Title: Oryza sativa OSJNBa0014G15.29 (Threonine dehydratase) [A0A0P0W2W5]

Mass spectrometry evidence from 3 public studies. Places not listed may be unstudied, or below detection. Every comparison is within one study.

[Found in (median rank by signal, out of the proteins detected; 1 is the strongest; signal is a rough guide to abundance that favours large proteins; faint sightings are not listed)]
- leaf — rank 1800 of 7700 (2 studies, 1300 to 2300)
- seed — rank 1700 of 6000 (1 study)
- seedling — rank 2900 of 4200 (1 study)